## Proteins captured by a biotinylated LNA phosphorothioate exon 51 splice-switching oligonucleotide from human DMD muscle cell lysate, compared with beads alone [1-231 of 694]

Splice-switching oligonucleotides are short modified antisense strands that bind pre-mRNA and make the splicing machinery skip an exon. This one targets exon 51 of dystrophin, an exon-skipping strategy for Duchenne muscular dystrophy. It carries locked nucleic acid (LNA) sugars and a phosphorothioate backbone, which makes it nuclease-resistant and prone to binding proteins. The biotinylated oligonucleotide was fixed to streptavidin magnetic beads and incubated with lysate from differentiated immortalized muscle cells from a Duchenne patient, and the captured proteins were compared with those retained by beads alone.

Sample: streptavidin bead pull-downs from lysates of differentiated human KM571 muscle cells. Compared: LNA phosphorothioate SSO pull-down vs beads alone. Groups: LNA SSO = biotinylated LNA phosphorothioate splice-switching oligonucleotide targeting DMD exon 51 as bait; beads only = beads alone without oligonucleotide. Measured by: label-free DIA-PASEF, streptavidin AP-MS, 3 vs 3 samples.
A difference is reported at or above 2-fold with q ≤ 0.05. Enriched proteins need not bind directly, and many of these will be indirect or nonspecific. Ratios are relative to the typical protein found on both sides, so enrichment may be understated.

Of 1511 proteins tested, 694 were enriched.

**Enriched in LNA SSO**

| Gene name | Description | Fold change | q |
| --- | --- | --- | --- |
| FAM98A | Protein FAM98A | 36× | 6e-07 |
| GTF2I | General transcription factor II-I | 32× | 3e-05 |
| RPL23A | Large ribosomal subunit protein uL23 | 31× | 6e-07 |
| RPL37 | Large ribosomal subunit protein eL37 | 29× | 6e-07 |
| RPS15A | Small ribosomal subunit protein uS8 | 28× | 7e-07 |
| RPL35 | Large ribosomal subunit protein uL29 | 26× | 1e-06 |
| ALYREF | THO complex subunit 4 | 26× | 3e-06 |
| RPS3A | Small ribosomal subunit protein eS1 | 26× | 6e-07 |
| NONO | Non-POU domain-containing octamer-binding protein | 25× | 1e-06 |
| RPS24 | Small ribosomal subunit protein eS24 | 25× | 1e-05 |
| RPS4X | Small ribosomal subunit protein eS4, X isoform | 24× | 7e-07 |
| RPS7 | Small ribosomal subunit protein eS7 | 24× | 6e-07 |
| RPS19 | Small ribosomal subunit protein eS19 | 24× | 1e-06 |
| DDX3X | ATP-dependent RNA helicase DDX3X | 23× | 6e-07 |
| RPL26 | Large ribosomal subunit protein uL24 | 23× | 6e-07 |
| RPS15 | Small ribosomal subunit protein uS19 | 23× | 3e-06 |
| DDX5 | Probable ATP-dependent RNA helicase DDX5 | 22× | 6e-07 |
| HNRNPU | Heterogeneous nuclear ribonucleoprotein U | 21× | 1e-06 |
| CAPRIN1 | Caprin-1 | 20× | 5e-06 |
| SFPQ | Splicing factor, proline- and glutamine-rich | 20× | 4e-06 |
| EIF2B4 | Translation initiation factor eIF2B subunit delta | 19× | 5e-06 |
| RPL11 | Large ribosomal subunit protein uL5 | 19× | 7e-07 |
| G3BP1 | Ras GTPase-activating protein-binding protein 1 | 19× | 8e-06 |
| RPS11 | Small ribosomal subunit protein uS17 | 18× | 1e-05 |
| SNRPB | Small nuclear ribonucleoprotein-associated proteins B and B' | 17× | 6e-07 |
| DDX1 | ATP-dependent RNA helicase DDX1 | 17× | 7e-07 |
| DHX9 | ATP-dependent RNA helicase A | 17× | 1e-05 |
| RPL31 | Large ribosomal subunit protein eL31 | 17× | 6e-07 |
| SNRPGP15/SNRPG | Putative small nuclear ribonucleoprotein G-like protein 15 | 16× | 5e-06 |
| RPL9 | Large ribosomal subunit protein uL6 | 16× | 1e-06 |
| ARHGEF2 | Rho guanine nucleotide exchange factor 2 | 16× | 5e-06 |
| RPS6 | Small ribosomal subunit protein eS6 | 15× | 3e-06 |
| CKAP4 | Cytoskeleton-associated protein 4 | 15× | 3e-06 |
| RPS14 | Small ribosomal subunit protein uS11 | 15× | 1e-06 |
| SERBP1 | SERPINE1 mRNA-binding protein 1 | 15× | 1e-06 |
| RPS16 | Small ribosomal subunit protein uS9 | 14× | 1e-06 |
| SRP72 | Signal recognition particle subunit SRP72 | 14× | 8e-05 |
| RPS2 | Small ribosomal subunit protein uS5 | 14× | 1e-06 |
| SNRPA | U1 small nuclear ribonucleoprotein A | 14× | 5e-06 |
| RTCB | RNA-splicing ligase RtcB homolog | 14× | 1e-06 |
| RPL17 | Large ribosomal subunit protein uL22 | 14× | 1e-06 |
| RPS13 | Small ribosomal subunit protein uS15 | 14× | 1e-06 |
| SNRPD3 | Small nuclear ribonucleoprotein Sm D3 | 14× | 5e-06 |
| RPS9 | Small ribosomal subunit protein uS4 | 14× | 1e-06 |
| SYNCRIP | Heterogeneous nuclear ribonucleoprotein Q | 14× | 1e-06 |
| RPL27A | Large ribosomal subunit protein uL15 | 13× | 2e-06 |
| KIF2A | Kinesin-like protein KIF2A | 13× | 9e-07 |
| FUS | RNA-binding protein FUS | 13× | 1e-05 |
| RPS5 | Small ribosomal subunit protein uS7 | 13× | 2e-06 |
| RPS10 | Small ribosomal subunit protein eS10 | 13× | 2e-06 |
| RPL24 | Large ribosomal subunit protein eL24 | 13× | 1e-06 |
| RPL36AL | Ribosomal protein eL42-like | 12× | 2e-05 |
| RPL19 | Large ribosomal subunit protein eL19 | 12× | 3e-06 |
| RPS17 | Small ribosomal subunit protein eS17 | 11× | 1e-06 |
| FXR1 | RNA-binding protein FXR1 | 11× | 3e-05 |
| ILF3 | Interleukin enhancer-binding factor 3 | 11× | 5e-05 |
| DDX17 | Probable ATP-dependent RNA helicase DDX17 | 10× | 2e-06 |
| RPS18 | Small ribosomal subunit protein uS13 | 10× | 1e-05 |
| MACF1 | Microtubule-actin cross-linking factor 1, isoforms 1/2/3/4/5 | 9.9× | 2e-06 |
| MAGT1 | Dolichyl-diphosphooligosaccharide--protein glycosyltransferase subunit MAGT1 | 9.8× | 4e-05 |
| RPS3 | Small ribosomal subunit protein uS3 | 9.8× | 2e-06 |
| SRSF7 | Serine/arginine-rich splicing factor 7 | 9.8× | 1e-05 |
| RPL36A | Large ribosomal subunit protein eL42 | 9.7× | 1e-06 |
| CEP170 | Centrosomal protein of 170 kDa | 9.7× | 2e-05 |
| RPL23 | Large ribosomal subunit protein uL14 | 9.4× | 3e-06 |
| ATAD3A | ATPase family AAA domain-containing protein 3A | 9.3× | 2e-05 |
| EWSR1 | RNA-binding protein EWS | 9.3× | 1e-06 |
| PABPC4 | Polyadenylate-binding protein 4 | 8.9× | 3e-06 |
| CAVIN1 | Caveolae-associated protein 1 | 8.9× | 4e-06 |
| RPL13 | Large ribosomal subunit protein eL13 | 8.9× | 2e-06 |
| PURB | Transcriptional regulator protein Pur-beta | 8.8× | 2e-06 |
| RPL30 | Large ribosomal subunit protein eL30 | 8.7× | 2e-06 |
| MRPS27 | Small ribosomal subunit protein mS27 | 8.6× | 6e-06 |
| H1-10 | Histone H1.10 | 8.5× | 2e-05 |
| NUFIP2 | FMR1-interacting protein NUFIP2 | 8.5× | 4e-05 |
| CAVIN4 | Caveolae-associated protein 4 | 8.4× | 5e-06 |
| PBXIP1 | Pre-B-cell leukemia transcription factor-interacting protein 1 | 8.4× | 2e-06 |
| RPL21 | Large ribosomal subunit protein eL21 | 8.2× | 2e-06 |
| ILF2 | Interleukin enhancer-binding factor 2 | 8.2× | 9e-06 |
| KHDRBS1 | KH domain-containing, RNA-binding, signal transduction-associated protein 1 | 8× | 2e-05 |
| RPL10 | Large ribosomal subunit protein uL16 | 7.9× | 6e-06 |
| RPL29 | Large ribosomal subunit protein eL29 | 7.7× | 2e-05 |
| CCDC124 | Coiled-coil domain-containing protein 124 | 7.6× | 6e-06 |
| RPS23 | Small ribosomal subunit protein uS12 | 7.5× | 3e-06 |
| HNRNPA0 | Heterogeneous nuclear ribonucleoprotein A0 | 7.4× | 3e-05 |
| RPS8 | Small ribosomal subunit protein eS8 | 7.3× | 2e-06 |
| TAF15 | TATA-binding protein-associated factor 2N | 7.3× | 2e-05 |
| MSN | Moesin | 7.2× | 5e-06 |
| UBAP2L | Ubiquitin-associated protein 2-like | 6.9× | 7e-06 |
| DPM1 | Dolichol-phosphate mannosyltransferase subunit 1 | 6.6× | 0.0003 |
| LRRC59 | Leucine-rich repeat-containing protein 59 | 6.6× | 5e-06 |
| PABPC1 | Polyadenylate-binding protein 1 | 6.5× | 6e-06 |
| RPL34 | Large ribosomal subunit protein eL34 | 6.3× | 5e-06 |
| RPS26 | Small ribosomal subunit protein eS26 | 6.3× | 4e-06 |
| DEK | Protein DEK | 6.2× | 6e-05 |
| RPL13A | Large ribosomal subunit protein uL13 | 6.1× | 6e-06 |
| DES | Desmin | 6× | 1e-05 |
| CIRBP | Cold-inducible RNA-binding protein | 6× | 0.0009 |
| ELAVL2 | ELAV-like protein 2 | 5.9× | 0.0003 |
| EIF3D | Eukaryotic translation initiation factor 3 subunit D | 5.8× | 0.001 |
| RBM39 | RNA-binding protein 39 | 5.7× | 6e-05 |
| SLIRP | SRA stem-loop-interacting RNA-binding protein, mitochondrial | 5.7× | 0.0004 |
| FLII | Protein flightless-1 homolog | 5.7× | 6e-06 |
| COPA | Coatomer subunit alpha | 5.7× | 5e-06 |
| RDX | Radixin | 5.7× | 9e-05 |
| DDX6 | Probable ATP-dependent RNA helicase DDX6 | 5.6× | 8e-06 |
| LSM12 | Protein LSM12 | 5.6× | 7e-06 |
| INF2 | Inverted formin-2 | 5.6× | 4e-05 |
| EZR | Ezrin | 5.5× | 5e-06 |
| U2AF1 | Splicing factor U2AF 35 kDa subunit | 5.5× | 8e-06 |
| RPL27 | Large ribosomal subunit protein eL27 | 5.4× | 5e-05 |
| SRSF3 | Serine/arginine-rich splicing factor 3 | 5.4× | 3e-05 |
| SNRPD2 | Small nuclear ribonucleoprotein Sm D2 | 5.4× | 0.0001 |
| AP3B1 | AP-3 complex subunit beta-1 | 5.4× | 6e-05 |
| RRBP1 | Ribosome-binding protein 1 | 5.3× | 0.0003 |

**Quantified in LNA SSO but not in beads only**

| Gene | Protein name | Replicates detected |
| --- | --- | --- |
| SNRNP70 | U1 small nuclear ribonucleoprotein 70 kDa | 3/3 |
| ABCF2 | ATP-binding cassette sub-family F member 2 | 3/3 |
| G3BP2 | Ras GTPase-activating protein-binding protein 2 | 3/3 |
| MOGS | Mannosyl-oligosaccharide glucosidase | 3/3 |
| STAU1 | Double-stranded RNA-binding protein Staufen homolog 1 | 3/3 |
| HNRNPR | Heterogeneous nuclear ribonucleoprotein R | 3/3 |
| XRN2 | 5'-3' exoribonuclease 2 | 3/3 |
| NFIC | Nuclear factor 1 C-type | 3/3 |
| RNMT | mRNA cap guanine-N(7) methyltransferase | 3/3 |
| LSM14A | Protein LSM14 homolog A | 3/3 |
| MRPS15 | Small ribosomal subunit protein uS15m | 3/3 |
| PRPF19 | Pre-mRNA-processing factor 19 | 3/3 |
| ASCC3 | Activating signal cointegrator 1 complex subunit 3 | 3/3 |
| FAM120A | Constitutive coactivator of PPAR-gamma-like protein 1 | 3/3 |
| PRRC2C | Protein PRRC2C | 3/3 |
| MRPS11 | Small ribosomal subunit protein uS11m | 3/3 |
| LARP4 | La-related protein 4 | 3/3 |
| SBF1 | Myotubularin-related protein 5 | 3/3 |
| ARMCX1 | Armadillo repeat-containing X-linked protein 1 | 3/3 |
| SNRPD1 | Small nuclear ribonucleoprotein Sm D1 | 3/3 |
| MRPS7 | Small ribosomal subunit protein uS7m | 3/3 |
| PRPF31 | U4/U6 small nuclear ribonucleoprotein Prp31 | 3/3 |
| PPFIBP1 | Liprin-beta-1 | 3/3 |
| ASCC2 | Activating signal cointegrator 1 complex subunit 2 | 3/3 |
| NUMBL | Numb-like protein | 3/3 |
| DDX3Y | ATP-dependent RNA helicase DDX3Y | 3/3 |
| MTDH | Protein LYRIC | 3/3 |
| HNRNPH2 | Heterogeneous nuclear ribonucleoprotein H2 | 3/3 |
| C11orf98 | Uncharacterized protein C11orf98 | 3/3 |
| NOB1 | RNA-binding protein NOB1 | 3/3 |
| AP3D1 | AP-3 complex subunit delta-1 | 3/3 |
| HNRNPUL1 | Heterogeneous nuclear ribonucleoprotein U-like protein 1 | 3/3 |
| NOP9 | Nucleolar protein 9 | 3/3 |
| USP10 | Ubiquitin carboxyl-terminal hydrolase 10 | 3/3 |
| DIMT1 | Dimethyladenosine transferase | 3/3 |
| ELAVL1 | ELAV-like protein 1 | 3/3 |
| FARSA | Phenylalanine--tRNA ligase alpha subunit | 3/3 |
| CCN1 | CCN family member 1 | 3/3 |
| MAP7D1 | MAP7 domain-containing protein 1 | 3/3 |
| HNRNPUL2 | Heterogeneous nuclear ribonucleoprotein U-like protein 2 | 3/3 |
| SPATS2L | SPATS2-like protein | 3/3 |
| CLCN7 | H(+)/Cl(-) exchange transporter 7 | 3/3 |
| POLDIP3 | Polymerase delta-interacting protein 3 | 3/3 |
| SGPL1 | Sphingosine-1-phosphate lyase 1 | 3/3 |
| MICU1 | Calcium uptake protein 1, mitochondrial | 3/3 |
| MARK2 | Serine/threonine-protein kinase MARK2 | 3/3 |
| TBC1D1 | TBC1 domain family member 1 | 3/3 |
| SDAD1 | Protein SDA1 homolog | 3/3 |
| LARP1 | La-related protein 1 | 3/3 |
| PRRC2A | Protein PRRC2A | 3/3 |
| PPFIA1 | Liprin-alpha-1 | 3/3 |
| STRBP | Spermatid perinuclear RNA-binding protein | 3/3 |
| TSR1 | Pre-rRNA-processing protein TSR1 homolog | 3/3 |
| CLASP1 | CLIP-associating protein 1 | 3/3 |
| STARD13 | StAR-related lipid transfer protein 13 | 3/3 |
| SRP68 | Signal recognition particle subunit SRP68 | 3/3 |
| DAP3 | Small ribosomal subunit protein mS29 | 3/3 |
| CSNK1A1 | Casein kinase I isoform alpha | 3/3 |
| LARP4B | La-related protein 4B | 3/3 |
| YME1L1 | ATP-dependent zinc metalloprotease YME1L1 | 3/3 |
| KIF1C | Kinesin-like protein KIF1C | 3/3 |
| NXF1 | Nuclear RNA export factor 1 | 3/3 |
| COQ8A | Atypical kinase COQ8A, mitochondrial | 3/3 |
| DDX47 | Probable ATP-dependent RNA helicase DDX47 | 3/3 |
| SRP9 | Signal recognition particle 9 kDa protein | 3/3 |
| AVEN | Cell death regulator Aven | 3/3 |
| SH3PXD2A | SH3 and PX domain-containing protein 2A | 3/3 |
| LSM14B | Protein LSM14 homolog B | 3/3 |
| TRIP4 | Activating signal cointegrator 1 | 3/3 |
| XRN1 | 5'-3' exoribonuclease 1 | 3/3 |
| MRPL14 | Large ribosomal subunit protein uL14m | 3/3 |
| TJP2 | Tight junction protein 2 | 3/3 |
| ASCC1 | Activating signal cointegrator 1 complex subunit 1 | 3/3 |
| MRPS12 | Small ribosomal subunit protein uS12m | 3/3 |
| AP1G1 | AP-1 complex subunit gamma-1 | 3/3 |
| DHX36 | ATP-dependent DNA/RNA helicase DHX36 | 3/3 |
| ASPH | Aspartyl/asparaginyl beta-hydroxylase | 3/3 |
| GIGYF2 | GRB10-interacting GYF protein 2 | 3/3 |
| MRPS28 | Small ribosomal subunit protein bS1m | 3/3 |
| GIT2 | ARF GTPase-activating protein GIT2 | 3/3 |
| BUD23 | 18S rRNA (guanine-N(7))-methyltransferase | 3/3 |
| OBSL1 | Obscurin-like protein 1 | 3/3 |
| PSPC1 | Paraspeckle component 1 | 3/3 |
| GTF2H2/GTF2H2C | General transcription factor IIH subunit 2 | 3/3 |
| SLAIN2 | SLAIN motif-containing protein 2 | 3/3 |
| PXDN | Peroxidasin homolog | 3/3 |
| DDX28 | Probable ATP-dependent RNA helicase DDX28 | 3/3 |
| KANK2 | KN motif and ankyrin repeat domain-containing protein 2 | 3/3 |
| CKAP5 | Cytoskeleton-associated protein 5 | 3/3 |
| SUN2 | SUN domain-containing protein 2 | 3/3 |
| DDX49 | Probable ATP-dependent RNA helicase DDX49 | 3/3 |
| PHF8 | Histone lysine demethylase PHF8 | 3/3 |
| GTPBP4 | GTP-binding protein 4 | 3/3 |
| PNPLA6 | Patatin-like phospholipase domain-containing protein 6 | 3/3 |
| PARD3 | Partitioning defective 3 homolog | 3/3 |
| CMAS | N-acylneuraminate cytidylyltransferase | 3/3 |
| MRPL11 | Large ribosomal subunit protein uL11m | 3/3 |
| PLEKHA6 | Pleckstrin homology domain-containing family A member 6 | 3/3 |
| NFIX | Nuclear factor 1 X-type | 3/3 |
| PTCD3 | Small ribosomal subunit protein mS39 | 3/3 |
| THRAP3 | Thyroid hormone receptor-associated protein 3 | 3/3 |
| PTPN21 | Tyrosine-protein phosphatase non-receptor type 21 | 3/3 |
| STAC3 | SH3 and cysteine-rich domain-containing protein 3 | 3/3 |
| CCN2 | CCN family member 2 | 3/3 |
| UBASH3B | Ubiquitin-associated and SH3 domain-containing protein B | 3/3 |
| MRPS16 | Small ribosomal subunit protein bS16m | 3/3 |
| TRA2B | Transformer-2 protein homolog beta | 3/3 |
| DVL3 | Segment polarity protein dishevelled homolog DVL-3 | 3/3 |
| PES1 | Pescadillo homolog | 3/3 |
| FAM120C | Constitutive coactivator of PPAR-gamma-like protein 2 | 3/3 |
| GRAMD2B | GRAM domain-containing protein 2B | 3/3 |
| AP1M1 | AP-1 complex subunit mu-1 | 3/3 |
| TJP1 | Tight junction protein 1 | 3/3 |
| TRIM3 | Tripartite motif-containing protein 3 | 3/3 |
| FHOD3 | FH1/FH2 domain-containing protein 3 | 3/3 |
| FXR2 | RNA-binding protein FXR2 | 3/3 |

Many RNA-binding proteins are enriched, among them the paraspeckle proteins NONO and SFPQ, the stress-granule proteins G3BP1 and CAPRIN1, and helicases such as DDX3X, DDX5 and DHX9, together with many ribosomal proteins. Phosphorothioate backbones are known to bind such proteins with little sequence specificity. Binding took place in lysate, so some captured proteins may come in through RNA or protein partners and need not meet the oligonucleotide inside cells.